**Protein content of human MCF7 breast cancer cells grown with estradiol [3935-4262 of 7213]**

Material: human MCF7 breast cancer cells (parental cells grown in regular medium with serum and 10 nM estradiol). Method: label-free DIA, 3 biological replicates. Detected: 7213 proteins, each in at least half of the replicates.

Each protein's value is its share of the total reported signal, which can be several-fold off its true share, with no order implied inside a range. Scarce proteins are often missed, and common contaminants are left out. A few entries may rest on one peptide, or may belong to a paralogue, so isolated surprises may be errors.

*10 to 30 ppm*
gene name	name
AAK1	AP2-associated protein kinase 1
ACAD8	Isobutyryl-CoA dehydrogenase, mitochondrial
ACOT8	Acyl-coenzyme A thioesterase 8
ACOX3	Peroxisomal acyl-coenzyme A oxidase 3
ACSS2	Acetyl-coenzyme A synthetase, cytoplasmic
ACYP1	Acylphosphatase-1
AFG2B	ATPase family gene 2 protein homolog B
AFM	Afamin
AGMAT	Guanidino acid hydrolase, mitochondrial
AGR2	Anterior gradient protein 2 homolog
AGTRAP	Type-1 angiotensin II receptor-associated protein
AKAP17A	A-kinase anchor protein 17A
ALG2	Alpha-1,3/1,6-mannosyltransferase ALG2
AMDHD2	N-acetylglucosamine-6-phosphate deacetylase
AMFR	E3 ubiquitin-protein ligase AMFR
ANKRD54	Ankyrin repeat domain-containing protein 54
AP1G2	AP-1 complex subunit gamma-like 2
AP3M2	AP-3 complex subunit mu-2
AP4S1	AP-4 complex subunit sigma-1
APBB2	Amyloid beta precursor protein binding family B member 2
ARFGAP3	ADP-ribosylation factor GTPase-activating protein 3
ARHGAP19	Rho GTPase-activating protein 19
ARMH3	Armadillo-like helical domain-containing protein 3
ARRDC1	Arrestin domain-containing protein 1
ASCC1	Activating signal cointegrator 1 complex subunit 1
ASDURF	ASNSD1 upstream open reading frame protein
ASL	Argininosuccinate lyase
ATG16L1	Autophagy-related protein 16-1
ATP9A	Probable phospholipid-transporting ATPase IIA
BCAR1	Breast cancer anti-estrogen resistance protein 1
BCAS2	Pre-mRNA-splicing factor SPF27
BCL2L11	Bcl-2-like protein 11
BCS1L	Mitochondrial chaperone BCS1
BRCC3	Lys-63-specific deubiquitinase BRCC36
BUB1B	Mitotic checkpoint serine/threonine-protein kinase BUB1 beta
C19orf53	Leydig cell tumor 10 kDa protein homolog
C1orf122	Uncharacterized protein C1orf122
C2orf76	UPF0538 protein C2orf76
C6orf132	Uncharacterized protein C6orf132
CAMLG	Guided entry of tail-anchored proteins factor CAMLG
CAPN7	Calpain-7
CARS2	Probable cysteine--tRNA ligase, mitochondrial
CBX4	E3 SUMO-protein ligase CBX4
CCDC85C	Coiled-coil domain-containing protein 85C
CCNB2	G2/mitotic-specific cyclin-B2
CCNH	Cyclin-H
CD46	Membrane cofactor protein
CD55	Complement decay-accelerating factor
CDC16	Cell division cycle protein 16 homolog
CDC42SE2	CDC42 small effector protein 2
CDCA8	Borealin
CDKN1A	Cyclin-dependent kinase inhibitor 1
CELSR2	Cadherin EGF LAG seven-pass G-type receptor 2
CENPB	Major centromere autoantigen B
CEP131	Centrosomal protein of 131 kDa
CFAP36	Cilia- and flagella-associated protein 36
CHD2	Chromodomain-helicase-DNA-binding protein 2
CIAO3	Cytosolic iron-sulfur assembly component 3
CLK3	Dual specificity protein kinase CLK3
CMTM4	CKLF-like MARVEL transmembrane domain-containing protein 4
CNNM3	Metal transporter CNNM3
COL6A1	Collagen alpha-1(VI) chain
COMMD3-BMI1	COMMD3-BMI1 readthrough
COMMD4	COMM domain-containing protein 4
COX11	Cytochrome c oxidase assembly protein COX11, mitochondrial
COX15	Heme A synthase COX15
COX7B	Cytochrome c oxidase subunit 7B, mitochondrial
CUEDC2	CUE domain-containing protein 2
CWC22	Pre-mRNA-splicing factor CWC22 homolog
DCAF5	DDB1- and CUL4-associated factor 5
DCTN5	Dynactin subunit 5
DCTN6	Dynactin subunit 6
DDA1	DET1- and DDB1-associated protein 1
DDAH2	Putative hydrolase DDAH2
DDHD1	Phospholipase DDHD1
DHRS13	Dehydrogenase/reductase SDR family member 13
DHX40	Probable ATP-dependent RNA helicase DHX40
DMAC2L	ATP synthase subunit s, mitochondrial
DMAP1	DNA methyltransferase 1-associated protein 1
DNAAF6	Dynein axonemal assembly factor 6
DNAJC1	DnaJ homolog subfamily C member 1
DPCD	Protein DPCD
DSCC1	Sister chromatid cohesion protein DCC1
DTNA	Dystrobrevin alpha
DUS3L	tRNA-dihydrouridine(47) synthase [NAD(P)(+)]-like
ECSIT	Evolutionarily conserved signaling intermediate in Toll pathway, mitochondrial
EEF2K	Eukaryotic elongation factor 2 kinase
EHMT1	Histone-lysine N-methyltransferase EHMT1
EIF4G3	Eukaryotic translation initiation factor 4 gamma 3
ELF1	ETS-related transcription factor Elf-1
ELMOD2	ELMO domain-containing protein 2
EMC10	ER membrane protein complex subunit 10
ENDOD1	Endonuclease domain-containing 1 protein
ENDOG	Endonuclease G, mitochondrial
EP400	E1A-binding protein p400
EPB41	Protein 4.1
EPHB4	Ephrin type-B receptor 4
ERBB2	Receptor tyrosine-protein kinase erbB-2
ERBIN	Erbin
ERC1	ELKS/Rab6-interacting/CAST family member 1
ERCC3	General transcription and DNA repair factor IIH helicase/translocase subunit XPB
ERCC6L	DNA excision repair protein ERCC-6-like
EXOC1	Exocyst complex component 1
EXOC6B	Exocyst complex component 6B
EZH2	Histone-lysine N-methyltransferase EZH2
FAAH	Fatty-acid amide hydrolase 1
FAM114A2	Protein FAM114A2
FAM120B	Constitutive coactivator of peroxisome proliferator-activated receptor gamma
FAM133B	Protein FAM133B
FAM83D	Protein FAM83D
FANCD2	Fanconi anemia group D2 protein
FLOT1	Flotillin-1
FOCAD	Focadhesin
FUCA2	Plasma alpha-L-fucosidase
GAL3ST2	Galactose-3-O-sulfotransferase 2
GATB	Glutamyl-tRNA(Gln) amidotransferase subunit B, mitochondrial
GDE1	Glycerophosphodiester phosphodiesterase 1
GMEB2	Glucocorticoid modulatory element-binding protein 2
GSTM4	Glutathione S-transferase Mu 4
HAX1	HCLS1-associated protein X-1
HDHD3	Haloacid dehalogenase-like hydrolase domain-containing protein 3
HEATR3	HEAT repeat-containing protein 3
HMGCL	Hydroxymethylglutaryl-CoA lyase, mitochondrial
HMMR	Hyaluronan mediated motility receptor
HOMER1	Homer protein homolog 1
HOOK2	Protein Hook homolog 2
HTT	Huntingtin
IBA57	Iron-sulfur cluster assembly factor IBA57, mitochondrial
IFT25	Intraflagellar transport protein 25 homolog
IGF1R	Insulin-like growth factor 1 receptor
IGSF3	Immunoglobulin superfamily member 3
IMUP	Immortalization up-regulated protein
INCENP	Inner centromere protein
INTS8	Integrator complex subunit 8
INTS9	Integrator complex subunit 9
IQGAP3	Ras GTPase-activating-like protein IQGAP3
JAGN1	Protein jagunal homolog 1
KAT8	Histone acetyltransferase KAT8
KBTBD6	Kelch repeat and BTB domain-containing protein 6
KDELR1	ER lumen protein-retaining receptor 1
KIF1C	Kinesin-like protein KIF1C
KNOP1	Lysine-rich nucleolar protein 1
LDAH	Lipid droplet-associated hydrolase
LIPA	Lysosomal acid lipase/cholesteryl ester hydrolase
LRCH1	Leucine-rich repeat and calponin homology domain-containing protein 1
LRRC1	Leucine-rich repeat-containing protein 1
LYRM2	LYR motif-containing protein 2
LYSMD2	LysM and putative peptidoglycan-binding domain-containing protein 2
MAPK13	Mitogen-activated protein kinase 13
MAX	Protein max
MAZ	Myc-associated zinc finger protein
MBLAC2	Acyl-coenzyme A thioesterase MBLAC2
MED23	Mediator of RNA polymerase II transcription subunit 23
MED24	Mediator of RNA polymerase II transcription subunit 24
MED8	Mediator of RNA polymerase II transcription subunit 8
MFSD10	Major facilitator superfamily domain-containing protein 10
MGST3	Glutathione S-transferase 3, mitochondrial
MIA2	Melanoma inhibitory activity protein 2
MNAT1	CDK-activating kinase assembly factor MAT1
MRI1	Methylthioribose-1-phosphate isomerase
MROH1	Maestro heat-like repeat-containing protein family member 1
MRPL30	Large ribosomal subunit protein uL30m
MRPL32	Large ribosomal subunit protein bL32m
MRS2	Magnesium transporter MRS2 homolog, mitochondrial
MT-CYB	Cytochrome b
MTARC1	Mitochondrial amidoxime-reducing component 1
MTCL2	Microtubule cross-linking factor 2
MTMR12	Myotubularin-related protein 12
MTMR14	Phosphatidylinositol-3,5-bisphosphate 3-phosphatase MTMR14
MTPAP	Poly(A) RNA polymerase, mitochondrial
MYL6	Myosin light polypeptide 6
NAF1	H/ACA ribonucleoprotein complex non-core subunit NAF1
NCAPG2	Condensin-2 complex subunit G2
NCKIPSD	NCK-interacting protein with SH3 domain
NCOR1	Nuclear receptor corepressor 1
NDC1	Nucleoporin NDC1
NEDD4L	E3 ubiquitin-protein ligase NEDD4-like
NEK7	Serine/threonine-protein kinase Nek7
NFKBIB	NF-kappa-B inhibitor beta
NFXL1	NF-X1-type zinc finger protein NFXL1
NFYA	Nuclear transcription factor Y subunit alpha
NOL8	Nucleolar protein 8
NOM1	Nucleolar MIF4G domain-containing protein 1
NT5C2	Cytosolic purine 5'-nucleotidase
NT5DC3	5'-nucleotidase domain-containing protein 3
NUDT4	Diphosphoinositol polyphosphate phosphohydrolase 2
NUDT8	Mitochondrial coenzyme A diphosphatase NUDT8
NUMBL	Numb-like protein
OGFOD3	2-oxoglutarate and iron-dependent oxygenase domain-containing protein 3
OPA3	Optic atrophy 3 protein
OXR1	Oxidation resistance protein 1
P4HTM	Transmembrane prolyl 4-hydroxylase
PARP10	Protein mono-ADP-ribosyltransferase PARP10
PCBD2	Pterin-4-alpha-carbinolamine dehydratase 2
PCCA	Propionyl-CoA carboxylase alpha chain, mitochondrial
PCID2	PCI domain-containing protein 2
PHC2	Polyhomeotic-like protein 2
PHC3	Polyhomeotic-like protein 3
PHF2	Lysine-specific demethylase PHF2
PHF6	PHD finger protein 6
PHKG2	Phosphorylase b kinase gamma catalytic chain, liver/testis isoform
PHYKPL	5-phosphohydroxy-L-lysine phospho-lyase
PIEZO1	Piezo-type mechanosensitive ion channel component 1
PIGO	GPI ethanolamine phosphate transferase 3, catalytic subunit
PIGU	GPI-anchor transamidase component PIGU
PIK3C3	Phosphatidylinositol 3-kinase catalytic subunit type 3
PITPNC1	Cytoplasmic phosphatidylinositol transfer protein 1
PKP2	Plakophilin-2
POGLUT1	Protein O-glucosyltransferase 1
POLE4	DNA polymerase epsilon subunit 4
POLR3F	DNA-directed RNA polymerase III subunit RPC6
POP4	Ribonuclease P protein subunit p29
PPIL2	RING-type E3 ubiquitin-protein ligase PPIL2
PPIP5K2	Inositol hexakisphosphate and diphosphoinositol-pentakisphosphate kinase 2
PPM1F	Protein phosphatase 1F
PPP2R5A	Serine/threonine-protein phosphatase 2A 56 kDa regulatory subunit alpha isoform
PPP6R1	Serine/threonine-protein phosphatase 6 regulatory subunit 1
PRKCZ	Protein kinase C zeta type
PRR11	Proline-rich protein 11
PSMG4	Proteasome assembly chaperone 4
PTEN	Phosphatidylinositol 3,4,5-trisphosphate 3-phosphatase and dual-specificity protein phosphatase PTEN
PTGR3	Prostaglandin reductase 3
PTPMT1	Phosphatidylglycerophosphatase and protein-tyrosine phosphatase 1
PTPN6	Tyrosine-protein phosphatase non-receptor type 6
PTRH1	Peptidyl-tRNA hydrolase
PUDP	Pseudouridine-5'-phosphatase
PYROXD2	Pyridine nucleotide-disulfide oxidoreductase domain-containing protein 2
QPCTL	Glutaminyl-peptide cyclotransferase-like protein
QRSL1	Glutamyl-tRNA(Gln) amidotransferase subunit A, mitochondrial
RAB27A	Ras-related protein Rab-27A
RAB4A	Ras-related protein Rab-4A
RAD18	E3 ubiquitin-protein ligase RAD18
RAD23A	UV excision repair protein RAD23 homolog A
RAD51	DNA repair protein RAD51 homolog 1
REPIN1	DNA-binding protein REPIN1
RHPN2	Rhophilin-2
RIGI	Antiviral innate immune response receptor RIG-I
RIN1	Ras and Rab interactor 1
RIOK1	Serine/threonine-protein kinase RIO1
RNF14	E3 ubiquitin-protein ligase RNF14
RPP21	Ribonuclease P protein subunit p21
RPP25	Ribonuclease P protein subunit p25
RPS6KA1	Ribosomal protein S6 kinase alpha-1
RRM2B	Ribonucleoside-diphosphate reductase subunit M2 B
RRP7A	Ribosomal RNA-processing protein 7 homolog A
RXRA	Retinoic acid receptor RXR-alpha
SAPCD2	Suppressor APC domain-containing protein 2
SCAF1	Splicing factor, arginine/serine-rich 19
SCFD2	Sec1 family domain-containing protein 2
SDHD	Succinate dehydrogenase [ubiquinone] cytochrome b small subunit, mitochondrial
SELENOS	Selenoprotein S
SFT2D3	Vesicle transport protein SFT2C
SFXN2	Sideroflexin-2
SGF29	SAGA-associated factor 29
SH3BGRL	Adapter SH3BGRL
SH3BP1	SH3 domain-binding protein 1
SIGMAR1	Sigma non-opioid intracellular receptor 1
SIL1	Nucleotide exchange factor SIL1
SKA3	Spindle and kinetochore-associated protein 3
SKIC2	Superkiller complex protein 2
SLC25A1	Solute carrier family 25 (Mitochondrial carrier citrate transporter), member 1, isoform CRA_b
SLC25A19	Mitochondrial thiamine pyrophosphate carrier
SLC38A1	Sodium-coupled neutral amino acid symporter 1
SLC38A2	Sodium-coupled neutral amino acid symporter 2
SLC7A6OS	Probable RNA polymerase II nuclear localization protein SLC7A6OS
SMAP1	Stromal membrane-associated protein 1
SMURF1	E3 ubiquitin-protein ligase SMURF1
SNX8	Sorting nexin-8
SPG7	Mitochondrial inner membrane m-AAA protease component paraplegin
SRBD1	S1 RNA-binding domain-containing protein 1
STAT5B	Signal transducer and activator of transcription 5B
STK38	Serine/threonine-protein kinase 38
STK39	STE20/SPS1-related proline-alanine-rich protein kinase
STK4	Serine/threonine-protein kinase 4
STX17	Syntaxin-17
STX3	Syntaxin-3
SUMF2	Inactive C-alpha-formylglycine-generating enzyme 2
SYVN1	E3 ubiquitin-protein ligase synoviolin
TAGLN3	Transgelin-3
TAOK1	Serine/threonine-protein kinase TAO1
TAOK3	Serine/threonine-protein kinase TAO3
TBP	TATA-box-binding protein
TBX2	T-box transcription factor TBX2
TEDC1	Tubulin epsilon and delta complex protein 1
THG1L	Probable tRNA(His) guanylyltransferase
TIMM21	Mitochondrial import inner membrane translocase subunit Tim21
TIMM9	Mitochondrial import inner membrane translocase subunit Tim9
TLE1	Transducin-like enhancer protein 1
TM7SF2	Delta(14)-sterol reductase TM7SF2
TMEM179B	Transmembrane protein 179B
TMEM201	Transmembrane protein 201
TMEM256	Transmembrane protein 256
TMEM30A	Cell cycle control protein 50A
TOE1	Target of EGR1 protein 1
TOMM5	Mitochondrial import receptor subunit TOM5 homolog
TRIM65	E3 ubiquitin-protein ligase TRIM65
TRIP10	Cdc42-interacting protein 4
TRIQK	Triple QxxK/R motif-containing protein
TRMT1	tRNA (guanine(26)-N(2))-dimethyltransferase
TRMT1L	tRNA (guanine(27)-N(2))-dimethyltransferase
TRRAP	Transformation/transcription domain-associated protein
TSC22D4	TSC22 domain family protein 4
TSPAN6	Tetraspanin-6
TSTD1	Thiosulfate:glutathione sulfurtransferase
TTI2	TELO2-interacting protein 2
TXNRD2	Thioredoxin reductase 2, mitochondrial
TYSND1	Peroxisomal leader peptide-processing protease
UBAC2	Ubiquitin-associated domain-containing protein 2
UBQLN1	Ubiquilin-1
UCKL1	Uridine-cytidine kinase-like 1
USP3	Ubiquitin carboxyl-terminal hydrolase 3
UTP15	U3 small nucleolar RNA-associated protein 15 homolog
UTP4	U3 small nucleolar RNA-associated protein 4 homolog
UXT	Protein UXT
VMA21	Vacuolar ATPase assembly integral membrane protein VMA21
VPS39	Vam6/Vps39-like protein
VPS51	Vacuolar protein sorting-associated protein 51 homolog
WDR75	WD repeat-containing protein 75
WIPI2	WD repeat domain phosphoinositide-interacting protein 2
XPC	DNA repair protein complementing XP-C cells
YIPF1	Protein YIPF1
YTHDC1	YTH domain-containing protein 1
ZBTB8OS	Protein archease
ZC3H8	Zinc finger CCCH domain-containing protein 8
ZHX3	Zinc fingers and homeoboxes protein 3
ZNF687	Zinc finger protein 687
ZNF787	Zinc finger protein 787
ZNG1B/ZNG1A	Zinc-regulated GTPase metalloprotein activator 1B